**Itih2 Inter-alpha-trypsin inhibitor heavy chain H2 in Mus musculus [Q61703]**

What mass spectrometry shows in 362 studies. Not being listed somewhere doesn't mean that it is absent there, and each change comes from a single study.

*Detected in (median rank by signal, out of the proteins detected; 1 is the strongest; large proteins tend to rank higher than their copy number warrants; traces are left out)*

* calvaria: no. 10 of 4600 (1 study)
* forearm bone: no. 50 of 6400 (1 study)
* pelvis: no. 62 of 6100 (1 study)
* synovial fluid: no. 42 of 2000 (1 study)
* ascites: no. 41 of 1500 (2 studies, 39 to 43)
* reticulocytes: no. 73 of 2500 (1 study)
* cecal submucosal edema: no. 74 of 2100 (1 study)
* afferent mesenteric lymph: no. 34 of 330 (1 study)
* efferent mesenteric lymph: no. 41 of 350 (1 study)
* blood serum: no. 42 of 350 (7 studies, 36 to 57)
* blood plasma (Mus musculus with Candida albicans): no. 49 of 450 (1 study)
* blood plasma: no. 50 of 450 (20 studies, middle half 42 to 60)
* skeletal muscle endothelial cells: no. 67 of 810 (1 study)
* femur: no. 180 of 3700 (2 studies, 110 to 240)
* peritoneal fluid: no. 41 of 160 (1 study)
* amniotic fluid: no. 96 of 530 (1 study)
* heart endothelial cells: no. 120 of 820 (1 study)
* bronchoalveolar lavage fluid: no. 140 of 1100 (3 studies, 120 to 280)
* lung endothelial cells: no. 130 of 900 (1 study)
* cerebrospinal fluid: no. 140 of 900 (8 studies, middle half 130 to 160)
* muscle satellite cells: no. 400 of 2700 (1 study)
* adipose tissue: no. 640 of 6500 (1 study)
* feces (microbial community with Mus musculus): no. 240 of 750 (1 study)
* thoracic aorta: no. 790 of 7900 (1 study)
* peripheral nerve: no. 500 of 2900 (1 study)
* tear fluid: no. 340 of 1300 (2 studies, 320 to 360)
* sciatic nerve: no. 720 of 5500 (6 studies, 330 to 1000)
* pancreatic islets: no. 780 of 5900 (3 studies, 460 to 2800)
* hippocampal slice culture: no. 430 of 1800 (1 study)
* subcutaneous white adipose tissue: no. 800 of 6100 (3 studies, 710 to 1300)
* embryo head: no. 940 of 7400 (1 study)
* neuroblastoma tumor: no. 1000 of 8200 (2 studies, 840 to 1200)
* visceral adipose tissue: no. 910 of 6300 (2 studies, 590 to 1200)
* saliva: no. 600 of 2700 (1 study)
* heart left ventricle: no. 790 of 4600 (4 studies, 630 to 980)
* epididymal white adipose tissue: no. 810 of 4800 (5 studies, 400 to 1300)
* urine: no. 520 of 2000 (1 study)
* subcutaneous adipose tissue: no. 930 of 6200 (2 studies, 550 to 1300)
* orthotopic ovarian tumor: no. 380 of 930 (1 study)
* gonadal adipose tissue: no. 990 of 6400 (1 study)
* cornea (Mus musculus with Homo sapiens): no. 380 of 830 (1 study)
* right atrium: no. 1000 of 5500 (2 studies, 570 to 1500)
* left atrium: no. 1000 of 5300 (2 studies, 580 to 1400)
* diaphragm: no. 1100 of 6100 (1 study)
* tendon: no. 780 of 3000 (2 studies, 670 to 890)
* cornea: no. 470 of 1000 (2 studies, 430 to 510)
* cecal contents (microbial community with Mus musculus): no. 660 of 1800 (1 study)
* nucleus accumbens: no. 1100 of 5400 (1 study)
* back skin: no. 950 of 3600 (1 study)
* skin: no. 860 of 2700 (3 studies, 400 to 2100)
* cortical thymic epithelial cells: no. 900 of 2900 (1 study)
* cerebral microvessels: no. 800 of 2300 (1 study)
* aorta: no. 890 of 2800 (6 studies, 430 to 1900)
* left ventricle: no. 1200 of 4800 (5 studies, 770 to 1400)
* brown adipose tissue: no. 1200 of 4300 (11 studies, middle half 910 to 1800)
* heart infarct border zone: no. 950 of 2900 (1 study)
* muscle: no. 1000 of 3500 (1 study)
* forepaw: no. 1000 of 3500 (1 study)
* liver: no. 1300 of 4900 (83 studies, middle half 1000 to 1600)
* heart: no. 1100 of 3700 (32 studies, middle half 810 to 1600)
* aortic arch: no. 790 of 1700 (1 study)
* kidney (Mus musculus with Mouse kidney parvovirus): no. 880 of 2100 (1 study)
* right ventricle: no. 1400 of 4900 (3 studies, 880 to 1900)
* gonadal white adipose tissue: no. 630 of 1000 (1 study)
* paw skin: no. 1600 of 6900 (2 studies, 1500 to 1800)
* colon: no. 1700 of 7500 (5 studies, 1100 to 3900)
* lung: no. 1500 of 5700 (19 studies, middle half 860 to 2000)
* soleus muscle: no. 1400 of 4500 (6 studies, 1200 to 1500)
* kidney: no. 1500 of 5700 (19 studies, middle half 1100 to 2000)
* mammary xenograft tumor (Homo sapiens with Mus musculus): no. 1900 of 8100 (1 study)
* bone marrow: no. 1600 of 6200 (3 studies, 540 to 2400)
* cochlea: no. 770 of 1300 (1 study)
* pulmonary artery smooth muscle cells: no. 1100 of 2200 (1 study)
* dorsal root ganglion: no. 2100 of 7900 (3 studies, 1400 to 2400)
* ovary: no. 2000 of 6900 (2 studies, 1000 to 2900)
* tibialis anterior muscle: no. 1000 of 1900 (2 studies, 870 to 1200)
* rectus femoris muscle: no. 1200 of 2700 (1 study)
* glomerulus: no. 1900 of 6100 (3 studies, 900 to 2400)
* spleen: no. 2200 of 7500 (9 studies, middle half 1900 to 3100)
* superior mesenteric artery: no. 1200 of 2400 (1 study)
* hepatocytes: no. 2100 of 6600 (3 studies, 1300 to 3000)
* stomach: no. 2300 of 7700 (3 studies, 2100 to 2800)
* primary hepatocytes: no. 1900 of 4900 (2 studies, 1200 to 2500)
* hippocampal graft (Homo sapiens with Mus musculus): no. 2300 of 7600 (1 study)
* testis: no. 2200 of 6600 (6 studies, 1600 to 3900)
* tail tendon: no. 1300 of 2300 (1 study)
* skeletal muscle: no. 1600 of 3500 (14 studies, middle half 1500 to 2100)
* cardiomyocytes: no. 2100 of 5800 (2 studies, 440 to 3800)
* quadriceps muscle: no. 1900 of 4700 (2 studies, 1600 to 2300)
* submandibular gland: no. 1800 of 3900 (1 study)
* gastric epithelial cells: no. 1900 of 4400 (1 study)
* triceps brachii muscle: no. 1400 of 2000 (1 study)
* jejunum: no. 2700 of 7600 (2 studies)
* sublingual gland: no. 1900 of 3900 (1 study)
* lung tumor: no. 2200 of 5000 (2 studies, 800 to 3700)
* aortic root: no. 1600 of 2400 (1 study)
* large intestine: no. 2800 of 7300 (1 study)
* gastrocnemius muscle: no. 1900 of 3400 (5 studies, 1100 to 2800)
* naive CD4+ T cells: no. 2000 of 3800 (1 study)
* microglia: no. 2900 of 7400 (3 studies, 390 to 3900)
* cardiac outflow tract: no. 2700 of 6200 (1 study)
* cerebellum: no. 2400 of 4800 (4 studies, 980 to 3300)
* olfactory bulb: no. 2600 of 5200 (2 studies, 2100 to 3000)
* hippocampus: no. 2900 of 6800 (6 studies, 2400 to 5500)
* colon (Mus musculus with Citrobacter rodentium): no. 2500 of 4700 (1 study)
* small intestine epithelium: no. 2600 of 4900 (1 study)
* leukemia stem cells: no. 3000 of 6100 (2 studies, 1900 to 4000)
* neocortex: no. 2700 of 5100 (1 study)
* pancreas: no. 3300 of 7400 (2 studies, 2500 to 4200)
* embryonic cerebral cortex: no. 3100 of 6200 (2 studies, 2600 to 3500)
* cecum: no. 2600 of 4200 (1 study)
* spinal cord: no. 2300 of 3300 (3 studies, 1500 to 3900)
* cortico-hippocampal neurons: no. 2500 of 3800 (1 study)
* hypothalamus: no. 3300 of 6700 (4 studies, 2100 to 4600)
* muscle-tendon junction: no. 2400 of 3400 (1 study)
* cerebral cortex: no. 3400 of 6900 (4 studies, 1500 to 5800)
* colon epithelial cells: no. 3700 of 7700 (1 study)
* intestine: no. 3900 of 7600 (3 studies, 2600 to 4900)
* proximal colon: no. 3500 of 5900 (1 study)
* ileum: no. 3600 of 6100 (1 study)
* dentate gyrus: no. 3200 of 4700 (1 study)
* brain: no. 4000 of 7100 (12 studies, middle half 3200 to 4400)
* thalamus: no. 4500 of 8800 (1 study)
* distal colon: no. 3800 of 6000 (1 study)
* small intestine: no. 4200 of 6900 (1 study)
* cortex: no. 4600 of 6700 (1 study)
* gonadal white adipocytes: no. 5000 of 7600 (1 study)

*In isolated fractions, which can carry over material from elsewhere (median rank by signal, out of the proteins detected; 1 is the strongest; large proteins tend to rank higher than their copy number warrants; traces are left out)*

* blood plasma, extracellular vesicles: no. 45 of 1500 (3 studies, 15 to 140)
* blood plasma, depleted of abundant proteins: no. 23 of 180 (1 study)
* blood serum, depleted of abundant proteins: no. 51 of 740 (5 studies, 40 to 100)
* blood plasma, extracellular vesicles (Mus musculus with Homo sapiens with Plasmodium vivax): no. 30 of 250 (1 study)
* small intestine, extracellular vesicles: no. 73 of 900 (1 study)
* blood serum, glycoprotein enrichment: no. 70 of 600 (1 study)
* HEp3 xenograft tumor, extracellular matrix (Homo sapiens with Mus musculus): no. 40 of 180 (1 study)
* blood serum, HDL: no. 85 of 610 (1 study)
* tail tendon, soluble fraction: no. 220 of 2600 (1 study)
* heart left ventricle, soluble fraction: no. 450 of 3800 (1 study)
* pancreas, extracellular matrix-enriched fraction: no. 280 of 1200 (1 study)
* tail tendon, high salt/SDS extract: no. 300 of 1100 (1 study)
* liver, post-nuclear supernatant: no. 740 of 3800 (1 study)
* bone marrow neutrophils, neutrophil extracellular traps: no. 930 of 4600 (1 study)
* heart, decellularized extracellular matrix: no. 780 of 2600 (1 study)
* liver, nuclear extract: no. 1300 of 6500 (1 study)
* lung, nuclear extract: no. 1400 of 7400 (1 study)
* liver, cytoplasm: no. 1300 of 6600 (1 study)
* heart, membranes: no. 1300 of 4900 (1 study)
* kidney, nuclear extract: no. 1700 of 7200 (1 study)

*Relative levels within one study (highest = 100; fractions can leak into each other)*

* liver 100, kidney 62, brain 27
* tendon 100, skeletal muscle 16, muscle-tendon junction 16
* liver 100, kidney 73, brain 26
* subcutaneous white adipose tissue 100, gonadal adipose tissue 71, heart 62, lung 59, down to brain 11
* sciatic nerve 100, dorsal root ganglion 44, paw skin 39, dorsal spinal cord 6
* septum 100, striatum 46, tectum 44, cerebellum 41, down to frontal cortex 24

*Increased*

* amniotic fluid of mouse fetuses; day 15 vs day 13: 1.8x (n=3)
* amniotic fluid of mouse fetuses; day 17 vs day 15: 2.1x (n=3)
* amniotic fluid of mouse fetuses; day 17 vs day 11: 11x (n=3)
* aorta arch of adult male Ldlr-/- mice; high-fat diet vs normal chow diet: 2.3x (n=5)
* aorta of Ldlr-deficient mice; high-fat diet vs regular chow diet, 6 months: 2.5x (n=4)
* primary B cells from mouse lymph nodes; MYCi361 vs untreated, both activated: 2.2x (n=3)
* B cells purified from lymph nodes of adult C57BL/6 mice; anti-CD40 (40 h) vs naive: 2.1x (n=3)
* blood plasma of C57BL/6J wild-type mice; Candida albicans infection vs naive, in wild-type mice: 1.7x (n=6)
* blood plasma of 8-week-old C57BL/6J wild-type mice; yeast infection (72 h) vs naive, in wild-type mice: 1.7x (n=6)
* tibial bone marrow of adult male C57BL/6JCrl mice; adenine-induced chronic kidney disease vs control diet, both vehicle-treated: 1.5x (n=5)
* embryonic cardiac outflow tract of mice; Adamts5 knockout vs wild type: 2.4x (n=7)
* decellularized extracellular matrix of colon from mice; DSS colitis day 10 vs healthy: 1.8x (n=5)
* distal colon of mice; treated vs untreated: 2.5x (n=8)
* gastrocnemius muscle of adult male mice; COX10 knockout vs wild type: 1.7x (n=3)
* kidney of adult mice; unilateral ureteral obstruction vs sham operation: 6.8x (n=5)
* kidney of male mice; ischemia-reperfusion injury vs sham, both on control diet: 1.9x (n=3)
* kidney of male mice; ischemia-reperfusion injury vs sham, both on methionine-deprived diet: 1.5x (n=3)
* mitochondria isolated from liver of adult C3H/HeJ mice; DEN-induced tumor vs saline-treated liver: 7.3x (n=8)
* mitochondria isolated from liver of adult C3H/HeJ mice; DEN-induced tumor vs nontumor tissue of DEN-treated mice: 5.2x (n=9)
* liver of BALB/c nude mice; SEKI melanoma xenograft cachexia vs tumour-free controls, males: 1.3x (n=2)
* liver of mice; Coasy ASO vs control ASO, both on CDAHFD: 1.7x (n=6)
* liver of mice; 2% cholesterol vs none, both Coasy ASO on CDAHFD: 1.5x (n=6)
* liver of male C57BL/6 mice; CCl4 vs olive oil control: 1.3x (n=3)
* liver of LAP-tTA/tetO-MYC mice; MYC-driven hepatocellular carcinoma (MYC on) vs normal liver (MYC off): 2.3x (n=9)
* liver of mice; advanced NASH (fibrotic) vs normal: 1.6x (n=8)
* liver of Ldlr-deficient mice; high-fat diet vs regular chow diet, 6 months: 2.1x (n=6)
* cytoplasmic fraction of livers from 3-month-old C57BL/6 mice; hepatocyte-specific Atg7 knockout vs control: 1.9x
* liver of mice; long-acting glucagon analogue vs vehicle, chow diet: 3.8x (n=4)
* liver of mice; long-acting glucagon analogue vs vehicle, wild type on high-fat diet: 3.1x (n=4)
* lung of adult male C57BL/6 mice; LPS vs saline control: 1.6x (n=3)
* lung tissue of mice; bleomycin-induced fibrosis at day 28 vs healthy day 0: 1.5x (n=4)
* lung tissue of mice; bleomycin vs saline, in Vcan heterozygous mice: quantified only in Vcan+/- bleomycin (n=3)
* lung of adult C57BL/6J mice; bleomycin (21 days) vs PBS, in wild type: 1.9x (n=3)
* pancreas of mice; cerulein-induced acute pancreatitis vs sham: 4x (n=6)
* primary hepatocytes isolated from liver of adult male C57BL/6NTac mice and 2D-cultured vs liver of adult male C57BL/6NTac mice; 24 h 2D culture of primary hepatocytes vs whole liver: 5.2x (n=8)
* proximal colon of mice; treated vs untreated: 2.3x (n=8)
* right ventricle of mice; Pkp2 conditional knockout vs control: 1.7x (n=5)
* skin of mice; skin incision vs sham: 4x (n=3)
* superior mesenteric artery of 14-week-old mice; smooth muscle-specific LRP1 knockout vs wild type: 5.7x (n=4)
* tears of adult female mice; corneal abrasion (18 h) vs basal, in Pax6+/- mutant mice: 3.5x (n=5)
* testis of 11-month-old male mice; human aromatase overexpression (AROM+) vs wild type: 4.6x (n=3)

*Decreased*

* CD19+ B cells sorted from lymph nodes of adult C57BL/6 mice; LPS and IL-4 (24 h) vs naive: 2.3x (n=3)
* B cells purified from lymph nodes of adult C57BL/6 mice; anti-CD40 + IL-4 (40 h) vs naive: 2.6x (n=3)
* B cells purified from lymph nodes of adult C57BL/6 mice; anti-IgM (40 h) vs naive: 4x (n=3)
* B cells purified from lymph nodes of adult C57BL/6 mice; anti-IgM + anti-CD40 (40 h) vs naive: 4.1x (n=3)
* B cells purified from lymph nodes of adult C57BL/6 mice; anti-IgM + anti-CD40 + IL-4 (40 h) vs naive: 5.7x (n=3)
* B cells purified from lymph nodes of adult C57BL/6 mice; anti-IgM + IL-4 (40 h) vs naive: 6.3x (n=3)
* blood plasma of C57BL/6 (Black) mice; 5 days after Trypanosoma brucei brucei infection vs before infection, in control Black mice: 2.7x (n=4)
* blood plasma of haptoglobin-knockout mice; 5 days after Trypanosoma brucei brucei infection vs before infection, in haptoglobin-knockout mice: 1.8x (n=4)
* blood plasma of C57BL/6 (Black) mice; 12 days after Trypanosoma brucei brucei infection vs before infection, in control Black mice: 1.8x (n=3)
* blood plasma of haptoglobin-knockout mice; 12 days after Trypanosoma brucei brucei infection vs before infection, in haptoglobin-knockout mice: 1.6x (n=3)
* brain of C57BL/6J mice; 4 weeks vs 1 week of age: 2.7x (n=9)
* primary CD4+ T cells from mice transduced with a Foxk1 vector vs primary CD4+ T cells from mice transduced with an empty vector; FOXK1 overexpression vs empty vector, both activated with CD3/CD28 for 48 h: 1.6x (n=4)
* epididymal visceral white adipose tissue of mice; 4 weeks high-fat diet then 4 weeks chow vs 8 weeks regular chow: 3.4x (n=5)
* primary hepatocytes isolated from mouse liver, cultured; Lrrc58 siRNA B vs scramble siRNA: 1.3x (n=5)
* kidney of C57BL/6J mice; 4 weeks vs 1 week of age: 4.7x (n=10)
* ultrapure mitochondria isolated from liver of adult male C57BL/6N mice on a chow diet; IMT vs vehicle, both on a chow diet: 2x (n=3)
* liver of C57BL/6J mice; 4 weeks vs 1 week of age: 3.3x (n=10)
* liver of male C57BL/6J mice; cold (5 °C) vs thermoneutral (30 °C), 3 weeks: 1.5x (n=8)
* lung of adult C57BL/6J mice; Adh5 knockout vs wild type, both bleomycin-treated: 1.6x (n=3)
* back skin of adult mice; zileuton vs vehicle gel, both with imiquimod: 1.8x (n=6)
* subcutaneous white adipose tissue of male C57BL/6J mice; cold (5 °C) vs thermoneutral (30 °C), 3 weeks: 1.8x (n=5)
* tail tendon of 18-week-old female C57BL/6J mice, high-salt and SDS extract fraction; oim/oim vs wild type, C57BL/6J background: 3.2x (n=3)
* tear fluid of C57BL/6 mice; female vs male, in young mice: 3.1x (n=9)

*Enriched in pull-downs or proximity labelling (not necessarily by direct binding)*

* anti-GR chromatin pull-downs from liver of mice on a low-fat diet vs anti-IgG chromatin pull-downs from liver of mice on a low-fat diet; GR ChIP vs IgG ChIP, low-fat diet: quantified only in LF GR (n=3)
* anti-GR chromatin pull-downs from liver of mice on a high-fat diet vs anti-IgG chromatin pull-downs from liver of mice on a high-fat diet; GR ChIP vs IgG ChIP, high-fat diet: quantified only in HF GR (n=3)

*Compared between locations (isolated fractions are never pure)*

* Mus musculus; cerebellum vs frontal cortex: 1.7x higher (n=8)
* Mus musculus; dorsal spinal cord vs dorsal root ganglia: 7.5x lower (n=6)
* Mus musculus; kidney vs brain: 2.3x higher (n=2)
* Mus musculus; kidney vs brain: 2.7x higher (n=2)
* Mus musculus nuclear extract; kidney vs liver, ZT7: 1.8x lower (n=3)
* Mus musculus nuclear extract; kidney vs liver, ZT10: 2.2x lower (n=3)
* Mus musculus; liver vs brain: 3.7x higher (n=2)
* heart tissue of mice; right atrium vs right ventricle: 1.7x higher (n=3)
* soleus muscle of mice, dissected into parts; tendon vs central muscle: 6x higher (n=4)
* soleus muscle of mice, dissected into parts; tendon vs muscle-tendon junction: 6.4x higher (n=4)

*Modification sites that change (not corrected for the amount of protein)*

* S597 phosphorylation (Q61703): isolated pancreatic islets of mice; norepinephrine (30 min) vs untreated: 1.4x lower (n=3)
* S60 phosphorylation (Q61703): liver of mice; long-acting glucagon analogue vs vehicle, chow diet: 3.6x higher (n=4)
* S60 phosphorylation (Q61703): liver of mice; long-acting glucagon analogue vs vehicle, wild type on high-fat diet: 3.2x higher (n=4)